== Interstitial extracellular vesicles from human colon tumour versus adjacent normal mucosa (rows 1–379 of 758) ==

Tumour tissue and normal-looking mucosa taken about 10 cm away were collected from people with colorectal cancer during surgery. Each piece was minced and gently digested with collagenase and DNase to free vesicles from the tissue interstitium. The vesicles were then purified by sequential centrifugation, ultracentrifugation and flotation on an iodixanol density cushion before proteomic comparison of each patient's tumour and mucosa.

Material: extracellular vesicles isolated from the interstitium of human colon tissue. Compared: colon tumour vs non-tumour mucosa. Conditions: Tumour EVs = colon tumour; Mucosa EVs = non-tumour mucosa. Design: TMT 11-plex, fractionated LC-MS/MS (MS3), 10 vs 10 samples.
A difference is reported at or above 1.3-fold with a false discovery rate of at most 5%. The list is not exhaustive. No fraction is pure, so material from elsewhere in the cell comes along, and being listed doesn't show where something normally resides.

Of 3650 proteins compared, 365 were higher and 393 lower in “Tumour EVs” than in “Mucosa EVs”.

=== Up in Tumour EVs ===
• VNN2 | 16x, 4/4 agree
• PTGS2 | 15x, 9/9 agree
• THBS2 | 14x, 4/4 agree
• MMP12 | 12x, 4/4 agree
• MMP1 | 12x, 5/5 agree
• FAP | 12x, 9/10 agree
• COL12A1 | 11x, 10/10 agree
• SULF2 | 9.2x, 5/5 agree
• NOP2 | 7.7x, 10/10 agree
• OLFM4 | 7.3x, 5/5 agree
• HMGB3 | 6.4x, 5/5 agree
• MKI67 | 6.3x, 4/5 agree
• CEMIP | 5.8x, 5/5 agree
• ABT1 | 5.7x, 4/5 agree
• MAK16 | 5.6x, 4/5 agree
• RCL1 | 5.5x, 5/5 agree
• DDX39A | 5.2x, 5/5 agree
• TLR8 | 5.2x, 5/5 agree
• GTF3C2 | 5.1x, 9/10 agree
• TOP2A | 5x, 5/5 agree
• NLE1 | 5x, 5/5 agree
• SON | 4.9x, 9/10 agree
• SULF1 | 4.9x, 5/5 agree
• HEATR1 | 4.8x, 5/5 agree
• RSL1D1 | 4.8x, 9/10 agree
• URB1 | 4.8x, 5/5 agree
• WDR36 | 4.7x, 5/5 agree
• CHPF | 4.5x, 5/5 agree
• RPS17 | 4.5x, 9/10 agree
• DEFA1 | 4.4x, 9/10 agree
• XAB2 | 4.4x, 5/5 agree
• ST6GAL1 | 4.4x, 9/10 agree
• TIMP1 | 4.3x, 5/5 agree
• NOL6 | 4.2x, 5/5 agree
• B3GALT6 | 4.2x, 4/4 agree
• NAT10 | 4.2x, 9/10 agree
• DNMT1 | 4.2x, 5/5 agree
• IGFBP2 | 4.1x, 5/5 agree
• OGFR | 4.1x, 5/5 agree
• RPF1 | 4x, 9/10 agree
• CYP4X1 | 4x, 5/5 agree
• RPS15A | 4x, 9/10 agree
• BOP1 | 3.9x, 8/10 agree
• UTP15 | 3.9x, 10/10 agree
• RPL22L1 | 3.9x, 7/9 agree
• CHST14 | 3.8x, 10/10 agree
• DPEP1 | 3.8x, 9/10 agree
• BMS1 | 3.8x, 8/10 agree
• ZC3H15 | 3.8x, 4/4 agree
• RPF2 | 3.8x, 7/10 agree
• PADI4 | 3.8x, 10/10 agree
• BPI | 3.7x, 8/10 agree
• NOC2L | 3.7x, 8/9 agree
• TOP1 | 3.7x, 9/10 agree
• NUP210 | 3.7x, 10/10 agree
• CFAP20 | 3.7x, 5/5 agree
• GTPBP4 | 3.6x, 8/10 agree
• NFXL1 | 3.6x, 9/10 agree
• DDX27 | 3.6x, 5/5 agree
• RPS7 | 3.6x, 9/10 agree
• MGAT5 | 3.6x, 10/10 agree
• SLC7A5 | 3.6x, 5/5 agree
• GNL3 | 3.6x, 9/10 agree
• CHPF2 | 3.6x, 10/10 agree
• MNDA | 3.6x, 8/10 agree
• HKDC1 | 3.5x, 5/5 agree
• CDC40 | 3.5x, 9/10 agree
• TRMT6 | 3.5x, 9/10 agree
• RPL9 | 3.5x, 9/10 agree
• NSUN2 | 3.4x, 9/10 agree
• PDCD11 | 3.4x, 7/10 agree
• SMC2 | 3.4x, 10/10 agree
• TRRAP | 3.4x, 7/10 agree
• PNO1 | 3.3x, 5/5 agree
• ACSL4 | 3.3x, 5/5 agree
• NMD3 | 3.3x, 5/5 agree
• NOL9 | 3.3x, 9/10 agree
• CERS6 | 3.2x, 9/10 agree
• ADAR | 3.2x, 8/10 agree
• ZDHHC17 | 3.2x, 5/5 agree
• MMP14 | 3.1x, 9/10 agree
• AAAS | 3.1x, 10/10 agree
• ELANE | 3.1x, 8/10 agree
• TRIM28 | 3.1x, 9/10 agree
• FERMT1 | 3x, 9/10 agree
• ICAM1 | 3x, 10/10 agree
• SMC4 | 3x, 5/5 agree
• RPS16 | 3x, 8/10 agree
• FAT1 | 3x, 9/10 agree
• RAN | 2.9x, 9/10 agree
• SRBD1 | 2.9x, 5/5 agree
• FKBP11 | 2.9x, 10/10 agree
• DDX46 | 2.9x, 8/10 agree
• FUS | 2.9x, 9/10 agree
• GBP1 | 2.9x, 9/10 agree
• SLC38A2 | 2.9x, 8/8 agree
• PRSS23 | 2.9x, 5/5 agree
• MCM3 | 2.9x, 10/10 agree
• CHSY1 | 2.9x, 10/10 agree
• RPS4X | 2.9x, 9/10 agree
• RPS13 | 2.8x, 9/10 agree
• TNC | 2.8x, 9/10 agree
• DNAJC10 | 2.8x, 10/10 agree
• DDX41 | 2.8x, 8/9 agree
• RPS2 | 2.8x, 9/10 agree
• FN1 | 2.8x, 10/10 agree
• FCGR1A | 2.8x, 10/10 agree
• RPS5 | 2.8x, 9/10 agree
• AGRN | 2.8x, 9/10 agree
• PRPF8 | 2.8x, 9/10 agree
• VWA2 | 2.8x, 5/5 agree
• TMCO1 | 2.7x, 10/10 agree
• MME | 2.7x, 9/10 agree
• MYBBP1A | 2.7x, 9/10 agree
• XPO5 | 2.7x, 5/5 agree
• SF3B1 | 2.7x, 10/10 agree
• RPS27 | 2.7x, 8/10 agree
• LARS1 | 2.7x, 10/10 agree
• RPS3 | 2.7x, 9/10 agree
• MOV10 | 2.7x, 5/5 agree
• PARP14 | 2.7x, 9/9 agree
• NHP2 | 2.7x, 9/10 agree
• CEBPZ | 2.7x, 9/10 agree
• PUS1 | 2.7x, 5/5 agree
• EIF2A | 2.7x, 5/5 agree
• LAMC2 | 2.7x, 9/10 agree
• STAU1 | 2.7x, 10/10 agree
• RPL36 | 2.6x, 9/10 agree
• FUT6 | 2.6x, 9/10 agree
• RPL31 | 2.6x, 8/10 agree
• RPS20 | 2.6x, 8/10 agree
• DHX30 | 2.6x, 10/10 agree
• B4GALT7 | 2.6x, 5/5 agree
• NDC1 | 2.6x, 9/10 agree
• LCN2 | 2.6x, 8/10 agree
• GAR1 | 2.6x, 10/10 agree
• FARSA | 2.6x, 5/5 agree
• TELO2 | 2.6x, 5/5 agree
• PARP4 | 2.6x, 9/10 agree
• ATAD3B | 2.6x, 9/10 agree
• LARP1 | 2.6x, 5/5 agree
• PES1 | 2.5x, 8/10 agree
• RPS19 | 2.5x, 9/10 agree
• ATP13A3 | 2.5x, 4/5 agree
• FBL | 2.5x, 9/10 agree
• ERAL1 | 2.5x, 5/5 agree
• TBL2 | 2.5x, 9/10 agree
• STAT1 | 2.5x, 10/10 agree
• UXS1 | 2.5x, 5/5 agree
• NAT14 | 2.5x, 5/5 agree
• RPL18 | 2.4x, 8/10 agree
• TMEM214 | 2.4x, 10/10 agree
• CHMP2B | 2.4x, 9/10 agree
• RPL23 | 2.4x, 8/10 agree
• VAV2 | 2.4x, 8/10 agree
• HNRNPD | 2.4x, 10/10 agree
• SYMPK | 2.4x, 5/5 agree
• SRSF7 | 2.4x, 8/10 agree
• CTSC | 2.4x, 8/10 agree
• BRAF | 2.4x, 5/5 agree
• HNRNPK | 2.4x, 9/10 agree
• TMEM63A | 2.4x, 10/10 agree
• MRTO4 | 2.4x, 5/5 agree
• CEMIP2 | 2.3x, 10/10 agree
• CDK5RAP1 | 2.3x, 5/5 agree
• PSMD3 | 2.3x, 9/10 agree
• TAPBP | 2.3x, 9/10 agree
• SHMT2 | 2.3x, 10/10 agree
• NAA50 | 2.3x, 5/5 agree
• RUVBL1 | 2.3x, 9/10 agree
• RPL10A | 2.3x, 9/10 agree
• USP10 | 2.3x, 9/10 agree
• GGCX | 2.3x, 9/10 agree
• UTP4 | 2.3x, 10/10 agree
• PRPF6 | 2.3x, 8/10 agree
• TSR1 | 2.3x, 9/10 agree
• EIF4A1 | 2.3x, 9/10 agree
• LAMB3 | 2.3x, 10/10 agree
• FUT8 | 2.3x, 10/10 agree
• PSPC1 | 2.3x, 5/5 agree
• FUT4 | 2.3x, 8/10 agree
• NAMPT | 2.3x, 10/10 agree
• NACA | 2.3x, 9/10 agree
• DPM1 | 2.3x, 9/10 agree
• MARS1 | 2.2x, 9/10 agree
• WDR5 | 2.2x, 9/10 agree
• LGALS3BP | 2.2x, 9/10 agree
• EIF4A3 | 2.2x, 9/10 agree
• CSE1L | 2.2x, 9/10 agree

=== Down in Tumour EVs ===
• MAMDC2 | 19x, 5/5 agree
• SCARA5 | 13x, 5/5 agree
• TPM2 | 12x, 4/4 agree
• CHGA | 12x, 4/4 agree
• B3GALT5 | 11x, 9/9 agree
• MYL9 | 11x, 5/5 agree
• CA1 | 11x, 9/9 agree
• DES | 11x, 5/5 agree
• HMGCS2 | 10x, 10/10 agree
• SLC4A4 | 10x, 10/10 agree
• ADH1B | 10x, 10/10 agree
• NOC3L | 9.9x, 4/4 agree
• CLCA4 | 9.8x, 10/10 agree
• SLC26A2 | 9.3x, 9/9 agree
• UGT2B17 | 9.3x, 10/10 agree
• NMES1 | 9x, 4/4 agree
• UGT1A10 | 8.9x, 10/10 agree
• MUC2 | 8.8x, 10/10 agree
• KRT20 | 8.6x, 10/10 agree
• DCN | 8.5x, 10/10 agree
• CES2 | 8.2x, 8/10 agree
• VSIG2 | 8x, 4/4 agree
• HSD11B2 | 8x, 10/10 agree
• AQP8 | 7.6x, 10/10 agree
• CA2 | 7.5x, 9/9 agree
• F9 | 7.5x, 5/5 agree
• SLC26A3 | 7.5x, 10/10 agree
• LYVE1 | 7.4x, 7/7 agree
• GPA33 | 7.4x, 10/10 agree
• FABP1 | 7.4x, 7/9 agree
• ENTPD5 | 7.3x, 9/9 agree
• ST6GALNAC6 | 7.2x, 10/10 agree
• CA4 | 7.1x, 10/10 agree
• GSTM5 | 7x, 2/2 agree
• COL5A1 | 6.9x, 10/10 agree
• PRELP | 6.7x, 2/2 agree
• TPM1 | 6.6x, 8/8 agree
• LIMS2 | 6.3x, 5/5 agree
• CD163L1 | 6.3x, 10/10 agree
• CA12 | 6.3x, 9/9 agree
• LSAMP | 6x, 5/5 agree
• TSPAN7 | 6x, 5/5 agree
• TNXB | 5.8x, 5/5 agree
• ZG16 | 5.7x, 10/10 agree
• LDHD | 5.5x, 5/5 agree
• MAOA | 5.4x, 10/10 agree
• CHP2 | 5.4x, 7/7 agree
• COL5A2 | 5.3x, 10/10 agree
• CLCA1 | 5.3x, 10/10 agree
• CEACAM7 | 5.3x, 9/10 agree
• B4GALNT2 | 5x, 10/10 agree
• FCGBP | 5x, 10/10 agree
• S100A4 | 5x, 9/10 agree
• LIMA1 | 4.9x, 10/10 agree
• HSD17B2 | 4.8x, 10/10 agree
• PTGIS | 4.8x, 8/10 agree
• JAM3 | 4.7x, 5/5 agree
• UGT2A3 | 4.7x, 9/10 agree
• ADH1A | 4.7x, 3/3 agree
• KCNMA1 | 4.7x, 5/5 agree
• ANK1 | 4.7x, 9/10 agree
• APOA1 | 4.7x, 9/10 agree
• COL1A1 | 4.7x, 10/10 agree
• ADD1 | 4.6x, 10/10 agree
• BTNL8 | 4.5x, 8/9 agree
• FOLR2 | 4.5x, 9/9 agree
• CAVIN2 | 4.5x, 8/10 agree
• ST3GAL4 | 4.5x, 10/10 agree
• BCAS1 | 4.4x, 10/10 agree
• SLC16A1 | 4.4x, 9/10 agree
• CMA1 | 4.4x, 8/8 agree
• MOGAT2 | 4.3x, 9/9 agree
• NXPE1 | 4.3x, 8/9 agree
• CASQ2 | 4.3x, 5/5 agree
• DDAH1 | 4.3x, 5/5 agree
• DHRS9 | 4.3x, 10/10 agree
• FER1L6 | 4.3x, 9/9 agree
• COL3A1 | 4.3x, 10/10 agree
• SMARCA1 | 4.2x, 7/8 agree
• CD209 | 4.2x, 9/9 agree
• CKB | 4.2x, 8/9 agree
• SELENBP1 | 4.2x, 10/10 agree
• SPTAN1 | 4.2x, 9/10 agree
• ACADS | 4.2x, 9/10 agree
• TSPAN8 | 4.1x, 10/10 agree
• SCGN | 4x, 5/5 agree
• CPA3 | 4x, 10/10 agree
• NCAM1 | 3.9x, 4/5 agree
• REP15 | 3.9x, 8/9 agree
• ABCC3 | 3.9x, 10/10 agree
• SPTA1 | 3.9x, 9/10 agree
• COL1A2 | 3.9x, 10/10 agree
• COLEC12 | 3.9x, 9/10 agree
• SPTBN1 | 3.9x, 9/10 agree
• LTC4S | 3.9x, 5/5 agree
• EML1 | 3.9x, 5/5 agree
• FHL1 | 3.9x, 9/10 agree
• PLPP3 | 3.9x, 9/9 agree
• SRPX | 3.8x, 4/4 agree
• LILRB5 | 3.8x, 10/10 agree
• RAB27B | 3.8x, 5/5 agree
• OGN | 3.7x, 5/5 agree
• FBN1 | 3.7x, 9/10 agree
• COL6A1 | 3.7x, 9/10 agree
• NXPE4 | 3.7x, 10/10 agree
• GZMA | 3.6x, 7/8 agree
• EPB42 | 3.6x, 9/10 agree
• SLC9A9 | 3.6x, 4/4 agree
• GCNT3 | 3.5x, 10/10 agree
• PLCD1 | 3.5x, 10/10 agree
• LUM | 3.5x, 9/10 agree
• LLGL1 | 3.5x, 2/2 agree
• CHST5 | 3.5x, 6/6 agree
• ALDH1A1 | 3.4x, 10/10 agree
• JCHAIN | 3.4x, 8/9 agree
• NHERF1 | 3.4x, 10/10 agree
• TRPM4 | 3.4x, 10/10 agree
• BDH1 | 3.4x, 10/10 agree
• ITGA7 | 3.4x, 5/5 agree
• AOC3 | 3.4x, 9/10 agree
• GNAO1 | 3.4x, 9/9 agree
• TMT1A | 3.3x, 10/10 agree
• PLEKHA6 | 3.3x, 10/10 agree
• ETHE1 | 3.2x, 10/10 agree
• MYO1A | 3.2x, 10/10 agree
• TMEM30B | 3.2x, 9/10 agree
• PALM | 3.2x, 8/10 agree
• AMBP | 3.2x, 5/5 agree
• SMTN | 3.2x, 4/4 agree
• PLCB1 | 3.2x, 4/5 agree
• SCO2 | 3.2x, 10/10 agree
• LGALS4 | 3.2x, 10/10 agree
• VSIG4 | 3.1x, 10/10 agree
• IQGAP2 | 3.1x, 10/10 agree
• PADI2 | 3.1x, 10/10 agree
• PDE3A | 3.1x, 4/4 agree
• TPPP3 | 3.1x, 5/5 agree
• AHCYL2 | 3x, 10/10 agree
• PLXDC2 | 3x, 5/5 agree
• RAB27A | 3x, 10/10 agree
• ANXA13 | 3x, 10/10 agree
• KRT19 | 3x, 10/10 agree
• SIGLEC1 | 3x, 10/10 agree
• SRI | 3x, 9/9 agree
• FAM162A | 2.9x, 7/8 agree
• FAM3D | 2.9x, 10/10 agree
• F13A1 | 2.9x, 9/10 agree
• RTN1 | 2.9x, 5/5 agree
• DDAH2 | 2.9x, 9/10 agree
• ENDOD1 | 2.9x, 10/10 agree
• ANP32E | 2.9x, 4/4 agree
• SPTB | 2.9x, 9/10 agree
• CD5L | 2.9x, 9/10 agree
• BEST4 | 2.9x, 9/9 agree
• DHRS1 | 2.9x, 10/10 agree
• AKAP5 | 2.9x, 10/10 agree
• ABCA6 | 2.9x, 5/5 agree
• MRC1 | 2.9x, 10/10 agree
• DPT | 2.8x, 7/8 agree
• APOBR | 2.8x, 5/5 agree
• FKBP15 | 2.8x, 5/5 agree
• KIT | 2.8x, 5/5 agree
• ST13 | 2.8x, 8/10 agree
• SYNGR1 | 2.8x, 5/5 agree
• HMOX1 | 2.8x, 4/4 agree
• FRRS1 | 2.8x, 5/5 agree
• RRAS | 2.8x, 9/10 agree
• GDPD3 | 2.8x, 10/10 agree
• SCIN | 2.8x, 9/10 agree
• KCTD12 | 2.8x, 6/8 agree
• COX7A2 | 2.8x, 9/10 agree
• CAVIN1 | 2.8x, 8/10 agree
• TRIM47 | 2.8x, 5/5 agree
• CD34 | 2.7x, 6/6 agree
• CEACAM1 | 2.7x, 8/9 agree
• CASD1 | 2.7x, 9/10 agree
• CTNNA1 | 2.7x, 9/10 agree
• CAPN5 | 2.7x, 10/10 agree
• NIBAN1 | 2.7x, 9/10 agree
• PRKAR2B | 2.7x, 8/10 agree
• MISP | 2.7x, 8/9 agree
• MPEG1 | 2.7x, 10/10 agree
• KRT8 | 2.7x, 9/10 agree
• STAB1 | 2.7x, 10/10 agree
• CYB5A | 2.7x, 9/10 agree
• FLNB | 2.7x, 10/10 agree
• AHSG | 2.7x, 8/10 agree
• EPB41 | 2.7x, 9/10 agree
• COX5B | 2.6x, 9/10 agree
• CKMT1A | 2.6x, 9/10 agree

Higher in tumour vesicles are stromal matrix-remodelling proteins such as FAP, MMP1, MMP12, thrombospondin-2, collagen XII and the sulfatases SULF1 and SULF2, together with proliferation and ribosome-biogenesis proteins (Ki-67, TOP2A, NOP2, HEATR1). Lower are markers of differentiated colonocytes and goblet cells, including carbonic anhydrase 1, SLC4A4, SLC26A3, aquaporin-8, MUC2 and keratin 20. Vesicle cargo mirrors the cells in the tissue, so part of the difference reflects cell-type composition, such as the smooth-muscle proteins desmin, TPM2 and MYL9 that are also lower in tumour vesicles.